NUP35 (Nucleoporin NUP35) in Homo sapiens [Q8NFH5] (entries 1 to 271 of 813)

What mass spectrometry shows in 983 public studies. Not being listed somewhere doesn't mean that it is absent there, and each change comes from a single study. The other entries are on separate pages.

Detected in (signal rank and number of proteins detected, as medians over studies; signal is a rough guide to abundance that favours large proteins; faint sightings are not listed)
  MelJuSo cells [rank 610 of 6700 (1 study)]
  HEK293T cells (Homo sapiens with Human immunodeficiency virus 1) [rank 310 of 800 (1 study)]
  HEK293T cells (Homo sapiens with Human immunodeficiency virus 2) [rank 330 of 820 (1 study)]
  HMC3 cells [rank 1200 of 8100 (2 studies, 1000 to 1300)]
  embryonic stem cells [rank 1100 of 7100 (6 studies, 590 to 5100)]
  Flp-In T-REx 293 cells [rank 1300 of 8300 (1 study)]
  trophectoderm-like cells [rank 1400 of 8600 (1 study)]
  NCM460 cells [rank 550 of 1300 (1 study)]
  RH36 cells [rank 1000 of 4300 (1 study)]
  1321N1 cells [rank 1600 of 11000 (1 study)]
  MDA-MB-435 cells [rank 710 of 2000 (1 study)]
  LP-1 cells [rank 1400 of 8100 (1 study)]
  OPM-2 cells [rank 1500 of 8100 (1 study)]
  VL-17A cells [rank 1300 of 6100 (1 study)]
  Huh7 cells (Homo sapiens with MERS coronavirus) [rank 1400 of 6900 (1 study)]
  NT2 cells [rank 1300 of 6100 (2 studies, 760 to 1900)]
  Merkel cell carcinoma xenograft tumor (Homo sapiens with Mus musculus) [rank 1800 of 11000 (1 study)]
  circulating osteoprogenitor cells [rank 950 of 2900 (1 study)]
  induced pluripotent stem cells [rank 1500 of 7200 (19 studies, middle half 1100 to 2000)]
  CD8+ CAR-T cells [rank 1400 of 6400 (1 study)]
  MO3.13 cells [rank 790 of 2000 (3 studies, 730 to 1900)]
  iPSC-derived cardiomyocytes [rank 1400 of 6100 (4 studies, 1000 to 2000)]
  pluripotent stem cells [rank 1400 of 5600 (1 study)]
  BE(2)-C cells [rank 1300 of 5400 (2 studies, 690 to 2000)]
  CD4+ T cells [rank 1300 of 5200 (4 studies, 510 to 2200)]
  iPSC-derived endothelial cells [rank 1500 of 6700 (1 study)]
  neural stem cells [rank 1700 of 8400 (2 studies, 1200 to 2300)]
  HEK293T cells (Homo sapiens with Severe acute respiratory syndrome coronavirus 2) [rank 1400 of 5200 (1 study)]
  ChiPS4 cells [rank 1200 of 3900 (1 study)]
  BT40 cells [rank 1300 of 4600 (1 study)]
  BLM cells [rank 1700 of 7700 (1 study)]
  Huh7 cells [rank 1600 of 7300 (10 studies, middle half 1100 to 1900)]
  LGG275 astrocytoma cells [rank 1400 of 5300 (1 study)]
  sperm [rank 980 of 2600 (9 studies, middle half 730 to 1100)]
  MD55A3 cells [rank 1700 of 7700 (1 study)]
  lymphoma cell lines [rank 1800 of 9100 (1 study)]
  SEM cells [rank 1800 of 8100 (1 study)]
  Huh7 cells (Homo sapiens with Dengue virus) [rank 840 of 1800 (1 study)]
  MFM223 and MDA-MB-231 cells [rank 1700 of 6900 (1 study)]
  A431 cells [rank 1800 of 7900 (3 studies, 1700 to 2600)]
  Ewing sarcoma cells [rank 1700 of 7300 (1 study)]
  HT-1080 cells [rank 1600 of 6600 (4 studies, 1100 to 2600)]
  N/TERT-1 keratinocytes [rank 1700 of 6900 (1 study)]
  Flp-In 293 cells [rank 1800 of 7700 (1 study)]
  adipose-derived stem cells [rank 1100 of 3100 (1 study)]
  pancreatic cancer cells [rank 1600 of 6300 (3 studies, 1300 to 2500)]
  HEL cells [rank 1500 of 5500 (1 study)]
  T2 cells [rank 1400 of 4700 (1 study)]
  LS180 cells [rank 2100 of 11000 (1 study)]
  NCI-H929 cells [rank 1900 of 8500 (1 study)]
  SK-MEL-2 cells [rank 1800 of 8000 (1 study)]
  giant cell tumor of bone cells [rank 1700 of 7000 (1 study)]
  T-REx-293 cells [rank 1700 of 7100 (2 studies, 1500 to 2000)]
  iPSC-derived cardiac cells [rank 1700 of 6800 (1 study)]
  RD cells [rank 1800 of 7700 (2 studies, 1300 to 2400)]
  HEK293 Flp-In cells [rank 1900 of 8400 (1 study)]
  SK-MEL-147 cells [rank 1900 of 8000 (1 study)]
  SK-MEL-239 cells [rank 1400 of 4700 (1 study)]
  SK-N-BE(2) cells [rank 1700 of 6600 (2 studies, 1500 to 1900)]
  A549-ACE2 cells (Homo sapiens with Severe acute respiratory syndrome-related coronavirus) [rank 1600 of 5700 (1 study)]
  H9 embryonic stem cells [rank 1400 of 4600 (1 study)]
  SKOV3-IP1 cells [rank 1700 of 6300 (1 study)]
  lung adenocarcinoma cells [rank 1800 of 7100 (2 studies, 1600 to 2100)]
  SK-MEL-28 cells [rank 1800 of 7000 (2 studies, 1500 to 2100)]
  SK-N-BE(2) cells (Homo sapiens with Human alphaherpesvirus 3) [rank 1600 of 5600 (1 study)]
  BEAS-2B cells [rank 1600 of 5200 (2 studies, 1500 to 1700)]
  prostate cancer cells [rank 1800 of 7100 (3 studies, 510 to 2500)]
  22Rv1 cells [rank 1600 of 5100 (8 studies, middle half 1000 to 2400)]
  WM-266-4 cells [rank 1100 of 2500 (1 study)]
  iPSC-derived cardiomyocyte differentiation culture [rank 1500 of 4400 (1 study)]
  1411H cells [rank 1000 of 2100 (1 study)]
  motor cortex [rank 1200 of 3000 (1 study)]
  SW480 cells [rank 1800 of 6700 (8 studies, middle half 1800 to 2000)]
  H292 cells [rank 910 of 1700 (1 study)]
  breast cell lines [rank 1100 of 2300 (1 study)]
  A549 cells (Homo sapiens with Influenza A virus) [rank 1900 of 7100 (4 studies, 1600 to 4100)]
  HUVEC-CS cells [rank 1800 of 5900 (1 study)]
  AC16 cells [rank 1800 of 6500 (2 studies, 1600 to 2100)]
  PC-3 cells [rank 1900 of 6600 (8 studies, middle half 1500 to 2600)]
  NCI-H2030 cells [rank 1800 of 6500 (2 studies, 1700 to 2000)]
  NCI-H1975 cells [rank 2000 of 7900 (1 study)]
  A1847 cells [rank 1500 of 4400 (1 study)]
  LPS141 cells [rank 2100 of 8200 (1 study)]
  tonsil [rank 1600 of 5000 (1 study)]
  Jurkat cells [rank 1900 of 6500 (15 studies, middle half 1500 to 2800)]
  NT2-D1 cells [rank 1600 of 4800 (1 study)]
  stem cell-derived islets [rank 1600 of 4700 (1 study)]
  H441 cells [rank 2000 of 7600 (3 studies, 2000 to 2100)]
  SW480 and SW620 cells [rank 1400 of 3700 (1 study)]
  DKFZ-BT66 cells [rank 1800 of 5700 (1 study)]
  A2780 cells [rank 1800 of 6100 (4 studies, 1300 to 2400)]
  naive pluripotent stem cells [rank 1500 of 4300 (1 study)]
  brainstem organoids [rank 1300 of 3000 (1 study)]
  HT-29 cells [rank 2000 of 7100 (6 studies, 1600 to 3100)]
  RMG-1 cells [rank 1200 of 2500 (1 study)]
  HSMM-C3 cells [rank 1500 of 4100 (1 study)]
  hepatocyte-like cells [rank 1400 of 3300 (1 study)]
  melanoma tumor [rank 1200 of 2700 (1 study)]
  leukemic stem/progenitor cells [rank 2100 of 7800 (1 study)]
  mobilized peripheral blood CD34+ cells [rank 2200 of 8300 (1 study)]
  AC16 cells (Homo sapiens with Severe acute respiratory syndrome coronavirus 2) [rank 1600 of 4400 (1 study)]
  EA.hy926 cells [rank 2100 of 7900 (2 studies, 1800 to 2500)]
  skin tumor [rank 1900 of 6500 (1 study)]
  KMS-34 cells [rank 1600 of 4700 (1 study)]
  RS4;11 cells [rank 1800 of 5800 (1 study)]
  SNU-387 cells [rank 1900 of 6300 (2 studies, 1600 to 2300)]
  HL-60 cells [rank 1800 of 5500 (4 studies, 1400 to 2300)]
  Panc 10.05 cells [rank 1800 of 5500 (1 study)]
  spleen [rank 1400 of 3200 (1 study)]
  AML cells [rank 1800 of 5400 (2 studies, 1200 to 2400)]
  Huh7 cells (Homo sapiens with Zika virus) [rank 1000 of 1800 (1 study)]
  ERα-CALUX cells [rank 1700 of 4700 (1 study)]
  neural progenitor cells [rank 2100 of 7300 (3 studies, 1300 to 2300)]
  acute myeloid leukemia cells [rank 1600 of 4300 (1 study)]
  LS174T cells [rank 1700 of 4700 (2 studies, 1600 to 1800)]
  SK-N-BE(2)-C cells [rank 1700 of 4700 (1 study)]
  JJN-3 cells [rank 2300 of 8400 (1 study)]
  HAP1 cells [rank 2100 of 7000 (12 studies, middle half 1400 to 2300)]
  HEK293 cells [rank 2000 of 6200 (42 studies, middle half 1600 to 2400)]
  RCC4 cells [rank 2000 of 6300 (1 study)]
  hematopoietic stem cells [rank 1500 of 3500 (1 study)]
  amniotic fluid cells [rank 1300 of 2700 (1 study)]
  BxPC-3 cells [rank 1500 of 3400 (2 studies)]
  colon organoids [rank 1700 of 4800 (2 studies, 1500 to 2000)]
  HBLAK cells [rank 1200 of 2400 (1 study)]
  SUM159PT cells [rank 1900 of 5600 (6 studies, 730 to 2900)]
  HSC-6 cells [rank 1400 of 3200 (1 study)]
  Burkitt lymphoma tumor [rank 1800 of 4900 (1 study)]
  293T cells (Homo sapiens with Severe acute respiratory syndrome coronavirus 2) [rank 2200 of 7600 (1 study)]
  OCI-AML2 cells [rank 1800 of 5200 (2 studies, 1500 to 2200)]
  bladder cancer cell lines [rank 1800 of 4900 (1 study)]
  NCI-H660 cells [rank 2500 of 9500 (1 study)]
  osteosarcoma cells [rank 2100 of 7100 (1 study)]
  SCC13 cells [rank 1700 of 4400 (1 study)]
  gastric cancer cell lines [rank 2200 of 7500 (1 study)]
  induced hepatocytes [rank 1900 of 5900 (1 study)]
  dermal fibroblasts [rank 2000 of 5900 (5 studies, 1500 to 3500)]
  SaOS-2 cells [rank 1900 of 5400 (2 studies, 740 to 3000)]
  kidney tubules [rank 1800 of 5000 (1 study)]
  T cells [rank 1600 of 4000 (5 studies, 1400 to 2400)]
  HK-2 cells [rank 1700 of 4600 (2 studies, 1000 to 2400)]
  Hs 578T cells [rank 1900 of 5600 (2 studies, 1800 to 2100)]
  QBI-293 cells [rank 2100 of 7000 (1 study)]
  KYSE-270 cells [rank 2300 of 8300 (1 study)]
  HEK293T cells [rank 1900 of 5600 (38 studies, middle half 1500 to 2500)]
  KM12 cells [rank 2100 of 6700 (1 study)]
  MV4-11 cells [rank 2100 of 6300 (6 studies, 1500 to 3100)]
  K562 cells [rank 2000 of 5900 (23 studies, middle half 1700 to 2800)]
  OCI-AML5 cells [rank 2000 of 5900 (1 study)]
  chronic lymphocytic leukemia cells [rank 1600 of 3800 (3 studies, 1500 to 2000)]
  B-ALL cells [rank 1100 of 1800 (1 study)]
  LM3 cells [rank 1900 of 5300 (1 study)]
  ML-2 cells [rank 2000 of 5800 (1 study)]
  HepG2 cells [rank 2100 of 6400 (18 studies, middle half 1500 to 2500)]
  OMM2.3 cells [rank 1500 of 3300 (1 study)]
  IMR-90 cells [rank 2300 of 7500 (1 study)]
  neurons [rank 2000 of 5800 (1 study)]
  blastocyst [rank 2000 of 5800 (1 study)]
  memory T cells [rank 2000 of 5500 (1 study)]
  SH-SY5Y cells [rank 2300 of 7500 (13 studies, middle half 2000 to 2800)]
  KM12SM cells [rank 2200 of 6700 (1 study)]
  hTERT RPE-1 cells [rank 2200 of 7100 (3 studies, 1800 to 3900)]
  LNCaP AI cells [rank 2200 of 6700 (1 study)]
  neural stem cell spheroids [rank 1400 of 2600 (1 study)]
  RERF-LC-KJ cells [rank 1500 of 3300 (1 study)]
  DKFZ-BT40 cells [rank 2000 of 5600 (1 study)]
  SCaBER cells [rank 2000 of 5400 (1 study)]
  endothelial colony forming cells [rank 2400 of 8300 (1 study)]
  HD-MB03 cells [rank 1800 of 4300 (2 studies, 1700 to 1800)]
  ABC-1 cells [rank 1500 of 3300 (1 study)]
  Huh7 cells (Homo sapiens with Severe acute respiratory syndrome coronavirus 2) [rank 2000 of 5900 (2 studies, 1900 to 2200)]
  HaCaT cells [rank 1900 of 4900 (6 studies, 480 to 3200)]
  HaCaT cells (Homo sapiens with Human alphaherpesvirus 1) [rank 2000 of 5800 (1 study)]
  MEG-01 cells [rank 2300 of 7300 (2 studies, 2200 to 2400)]
  urothelial tumoroids [rank 1700 of 3800 (1 study)]
  small airway [rank 1400 of 2600 (1 study)]
  HCT116 cells [rank 2000 of 5400 (32 studies, middle half 1700 to 2500)]
  Huh7 cells (Homo sapiens with SARS coronavirus) [rank 2200 of 6500 (1 study)]
  fibroblasts (Homo sapiens with human cytomegalovirus) [rank 2200 of 6600 (1 study)]
  PLB-985 cells [rank 2100 of 5900 (1 study)]
  RPTEC/TERT1 cells [rank 1600 of 3300 (2 studies, 1400 to 1700)]
  HMy2.C1R cells [rank 2400 of 7700 (1 study)]
  iPSC-derived podocytes [rank 1600 of 3400 (1 study)]
  naive T cells [rank 2000 of 5400 (1 study)]
  NCI-H23 cells [rank 2000 of 5400 (2 studies, 1200 to 2800)]
  testis [rank 2100 of 5700 (1 study)]
  Huh7 cells (Homo sapiens with Poliovirus) [rank 1100 of 1800 (1 study)]
  glioblastoma primary cells [rank 1500 of 3200 (1 study)]
  tumor [rank 2100 of 6200 (1 study)]
  SET-2 cells [rank 2100 of 5900 (1 study)]
  embryoid bodies [rank 2300 of 7200 (1 study)]
  CCRF-CEM cells [rank 1700 of 3600 (1 study)]
  C-28/I2 cells [rank 1700 of 3800 (1 study)]
  MOLM-13 cells [rank 2100 of 5800 (3 studies, 1200 to 2600)]
  luminal progenitor cells [rank 2100 of 5800 (1 study)]
  143B cells [rank 1800 of 4500 (1 study)]
  A375R cells [rank 2100 of 5600 (1 study)]
  head and neck squamous cell carcinoma tumor [rank 2600 of 9200 (1 study)]
  bone marrow mesenchymal stem cells [rank 2300 of 7100 (1 study)]
  LOUCY cells [rank 1700 of 3600 (1 study)]
  thymus [rank 1500 of 3100 (1 study)]
  TT cells [rank 2500 of 8100 (1 study)]
  Kasumi-1 cells [rank 2000 of 5200 (2 studies, 1700 to 2300)]
  SU.86.86 cells [rank 2500 of 7900 (1 study)]
  peripheral blood leukocytes [rank 1800 of 4100 (1 study)]
  SUP-T1 cells [rank 1400 of 2700 (2 studies, 1300 to 1600)]
  CHLA-266 cells [rank 1500 of 2700 (1 study)]
  PSN1 cells [rank 2600 of 8900 (1 study)]
  CD34+ hematopoietic stem/progenitor cells [rank 2300 of 7000 (1 study)]
  hepatic progenitor cells [rank 1600 of 3400 (1 study)]
  NCI-H292 cells [rank 2200 of 6000 (1 study)]
  MIA PaCa-2 cells [rank 2200 of 6100 (9 studies, middle half 1800 to 2700)]
  neuroblastoma cells [rank 1500 of 2700 (2 studies, 960 to 2000)]
  SK-OV-3 cells [rank 1800 of 3900 (3 studies, 610 to 2900)]
  SW620 cells [rank 2300 of 6500 (5 studies, 1400 to 3000)]
  NCI-H1568 cells [rank 2400 of 7200 (1 study)]
  HK-2 cells (Homo sapiens with Severe acute respiratory syndrome coronavirus 2) [rank 1900 of 4300 (1 study)]
  bone marrow stromal stem cells [rank 1700 of 3700 (1 study)]
  urothelial tumor cells [rank 1700 of 3700 (1 study)]
  293T cells [rank 2100 of 5400 (2 studies, 1900 to 2200)]
  MDA-MB-231 cells [rank 2000 of 4900 (29 studies, middle half 1700 to 2500)]
  THP-1 cells [rank 2000 of 5100 (15 studies, middle half 1600 to 2300)]
  SK-N-SH cells [rank 1600 of 3300 (1 study)]
  cerebral organoids [rank 2400 of 6800 (5 studies, 1600 to 5400)]
  double-positive cells [rank 2200 of 5800 (1 study)]
  monocytes [rank 1800 of 3900 (1 study)]
  activated CD4+ T cells [rank 1700 of 3400 (1 study)]
  CuFi-5 cells [rank 1700 of 3700 (1 study)]
  aortic smooth muscle cells [rank 2100 of 5300 (1 study)]
  lung tumor [rank 2300 of 6600 (3 studies, 2100 to 4000)]
  iPSC-derived retinal pigment epithelium [rank 2500 of 7600 (1 study)]
  prostate tumor orthograft (Homo sapiens with Mus musculus) [rank 1600 of 3000 (1 study)]
  HFF-1 cells (Homo sapiens with Human betaherpesvirus 5) [rank 2000 of 5100 (1 study)]
  iPSC-derived myoblasts [rank 2200 of 5700 (1 study)]
  OVCAR-3 cells [rank 2700 of 8700 (2 studies, 1900 to 3400)]
  HEL92.1.7 cells [rank 2200 of 5800 (1 study)]
  Ewing sarcoma xenograft tumors (Homo sapiens with Mus musculus) [rank 2200 of 5600 (1 study)]
  A-498 cells [rank 2100 of 5300 (2 studies, 1900 to 2300)]
  endothelial cells [rank 1900 of 4300 (1 study)]
  HUVEC [rank 2300 of 6500 (5 studies, 1400 to 3000)]
  LX-2 cells [rank 2500 of 7300 (2 studies, 1400 to 3600)]
  bone marrow plasma cells [rank 2000 of 4900 (2 studies, 1600 to 2500)]
  brain endothelial cells [rank 2700 of 8500 (1 study)]
  SW48 cells [rank 1700 of 3400 (1 study)]
  A549 cells [rank 2300 of 6400 (25 studies, middle half 1700 to 2900)]
  MM.1S cells [rank 2200 of 5600 (8 studies, middle half 2000 to 2600)]
  KG-1 cells [rank 2300 of 6000 (1 study)]
  CD4+ CAR-T cells [rank 2100 of 5100 (1 study)]
  P12-ICHIKAWA cells [rank 1700 of 3300 (1 study)]
  KG-1a cells [rank 2300 of 6000 (1 study)]
  CD8+ T cells [rank 1500 of 2600 (1 study)]
  proximal tubular epithelial cells [rank 2400 of 6400 (1 study)]
  OKF6/TERT1 cells [rank 1900 of 4100 (1 study)]
  LN-229 cells [rank 1600 of 2900 (1 study)]
  brain microvascular endothelial cells [rank 2100 of 4900 (5 studies, 1800 to 2600)]
  MOLT-16 cells [rank 1700 of 3400 (1 study)]
  OV231 cells [rank 2500 of 7200 (1 study)]
  SCC-25 cells [rank 1700 of 3300 (1 study)]
  IMR-32 cells [rank 1700 of 3200 (1 study)]
  trophectoderm stem cells [rank 1600 of 3000 (1 study)]
  triple-negative breast cancer cells [rank 1400 of 2300 (1 study)]
  rectal cancer [rank 1900 of 4000 (1 study)]
  HGEK-16 gingival keratinocytes (Homo sapiens with Aggregatibacter aphrophilus with Aggregatibacter actinomycetemcomitans) [rank 1700 of 3300 (1 study)]
  MCF10A cells [rank 2400 of 6300 (7 studies, 1500 to 3000)]
  T24 cells [rank 2000 of 4400 (4 studies, 900 to 2600)]
  induced regulatory T cells [rank 1800 of 3500 (1 study)]
  iPSC-derived neurons [rank 2500 of 6800 (6 studies, 1500 to 4800)]
  THP-1 cells (Homo sapiens with Semliki Forest virus) [rank 2100 of 4900 (1 study)]
  451Lu cells [rank 1900 of 4000 (1 study)]
  T47D cells [rank 2200 of 5200 (6 studies, 1500 to 3700)]
  H4 neuroglioma cells [rank 1800 of 3500 (1 study)]